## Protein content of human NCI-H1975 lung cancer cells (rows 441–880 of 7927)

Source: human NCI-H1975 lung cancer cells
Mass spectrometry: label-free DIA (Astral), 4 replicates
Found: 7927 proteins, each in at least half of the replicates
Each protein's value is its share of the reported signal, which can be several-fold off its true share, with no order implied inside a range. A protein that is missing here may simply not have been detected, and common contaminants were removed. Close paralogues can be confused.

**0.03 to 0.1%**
AARS1
ABCE1
ACADVL
ACSL4
ACTR2
ADK
AIFM1
AKR1A1
ANP32E
ANXA7
AP2M1
APEX1
APMAP
ARCN1
ARF5
ARPC1B
ARPC2
ARPC4
ATP1A1
ATP5F1C
ATP5F1D
ATP5PB
B2M
BLVRB
CACYBP
CAPRIN1
CAT
CAVIN3
CCNB1
CD59
CHCHD3
COMT
COPA
COPB1
COPB2
COPG1
COX6C
CYCS
DARS1
DDOST
DDX1
DDX39A
DDX39B
DHX15
DNAJA1
DNAJA2
DPYSL2
EDF1
EIF3H
EIF3L
EIF4A3
EIF6
EPRS1
ETF1
ETFA
ETFB
FAM50A
FEN1
G3BP2
GMPS
HARS1
HDLBP
HNRNPR
HSD17B10
IARS1
IDH2
IMMT
IPO7
ISG15
ITGB1
KHDRBS1
KPNA2
MAGED2
MAP2K2
MAP4
MAT2A
MTA2
MTCH2
MVP
NANS
NARS1
NOP56
NUDC
NUDT21
PCBP1
PDCD6IP
PDF
PFDN2
PFKP
PGD
PITPNB
POLD1
PPP1CA
PRMT3
PSMA4
PSMA7
PSMB3
PSMB6
PSMC2
PSMC6
PSMD1
PSME2
PSME3
PSMF1
PTBP2
PTGR1
PYGB
PYGL
RAB14
RAP1A/RAP1B/RAP1BL
RBM14
RBM8A
RNH1
RPL38
RPN2
RRBP1
RRM1
RSL1D1
RUVBL2
S100A10
S100A13
SAR1A
SEC61A1/SEC61A2
SEPTIN7
SLC25A6
SLC3A2
SPTAN1
SRP14
SRP9
SRSF6
SSBP1
SSR4
SSRP1
ST13P5/ST13
STIP1
STMN1
STMN2
STRAP
SUMO1P1/SUMO1
SYNCRIP
TAF15
TECR
TMED2
TMEM43
TRAP1
TSPO
TUBB3
U2AF2
UAP1
UBE2D3/UBE2D2
UBE2N/UBE2NL
UQCRC1
UQCRC2
VAPA
XPO1
ZEB1

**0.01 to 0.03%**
ACAA2
ACOT7
ACTL6A
ACTR3
ADSL
AHNAK2
AIMP2
AIP
AK1
AK2
AK4
ALDH18A1
ALDH9A1
AP1B1/AP2B1
AP1M1
API5
ARHGAP1
ARL6IP1
ARL6IP5
ARPC3
ARPC5
ATIC
ATL3
ATP1B3
ATP2A2
ATP5MF
ATP5MG
ATP5PO
BCL2L2/PABPN1
BUB3
BZW1
CALM1/CALM2/CALM3
CAND1
CAPN2
CAPNS1
CAPZA1
CAPZA2
CARHSP1
CDC42
CDV3
CHORDC1
CKAP4
CLIC3
CLUH
CMPK1
CNDP2
CNN2
CNN3
COLGALT1
CPNE1
CSDE1
CSNK2A3/CSNK2A1
CSNK2B
CSRP1
CUL4B
CYB5A
CYB5R3
DDB1
DDT/DDTL
DDX17
DEK
DLST
DNAJC8
DNM2
DNPH1
DUT
DYNC1I2
DYNLL2/DYNLL1
EFTUD2
EIF3M
EIF4B
ELOB
ELOC
EMD
ENAH
EPB41L2
ERH
ERO1A
FAM162A
FAM98B
FARSB
FBLL1
FKBP2
FKBP3
FUBP1
FXR1
GART
GET3
GLOD4
GNAI2
GNB2
GNG12
GOT1
GRK2
GSN
GSS
GSTO1
H1-0
H1-1
H1-10
HACD2
HADHA
HK1
HLA-A
HLA-B
HM13
HNRNPH1
HNRNPUL2
HSD17B12
HSPH1
HUWE1
HYOU1
IDH1
IPO4
KATNAL2
LAMP1
LAP3
LIMA1
LMAN1
LRPPRC
LRRC47
MACROH2A1
MAPK1
MATR3
MBOAT7
MCM2
MCM3
MCM5
MCM6
MCM7
MCTS1/MCTS2
MGST1
MKI67
MSH6
MYH10
MYO1C
MYOF
NASP
NCKAP1
NES
NIBAN2
NKRF
NPEPPS
NSFL1C
NUP93
NUTF2
OLA1
OTUB1
PABPC4
PAFAH1B1
PAK2
PAPSS2
PC
PCMT1
PDAP1
PDCD6
PDHA1
PDHB
PDLIM5
PES1
PFAS
PGM1
PIN1
PITPNA
PNP
POLR3A
PPIL1
PPM1G
PRKDC
PRMT1
PRPF8
PSMB4
PSMC3
PSMC4
PSMC5
PSMD10
PSMD13
PSMD14
PSMD6
PSMD7
PSMD8
PTPA
QARS1
RAB1A
RAB2A
RAD23A
RALA
RANGAP1
RARS1
RBM25
RBM39
RBM4B/RBM4
RBMX/RBMXL1
RCC1
RCC2
RDH11
RDX
REEP5
REXO2
RPA1
RPL36A
RPL37A
RPS26
RRAS2
RRP12
RTCB
SARNP
SARS1
SBDS
SDHB
SEC13
SEC22B
SEC24C
SEC63
SEPTIN9
SF3A3
SF3B1
SF3B2
SF3B3
SF3B6
SH3GL1
SKP1
SLC16A1
SLC1A5
SLIRP
SMAP
SMC4
SNRNP200
SNRNP70
SNRPA
SNRPB2
SNRPD1
SNU13
SNX12
SOD2
SPTBN1
SRM
SRPRB
SRRM2
SRSF10
STT3A
SUCLG1
SURF4
SYNJ2BP
TARDBP
TBCB
TBRG4
TES
THRAP3
TIMM44
TIMM50
TMED10
TMEM205
TMSB10
TMX1
TOMM40
TOMM70
TOP1
TP53
TPR
TRIP13
TRIR
TUBB6
TUT4
TXNDC17
TXNRD1
U2AF1
UBA6
UBAP2L
UBE2L3/UBE2L5
UBE2M
UBE2V1
UBL5
UFC1
UGP2
USP5
VAPB
VARS1
VBP1
VPS29
VPS35
WARS1
YARS1
ZYX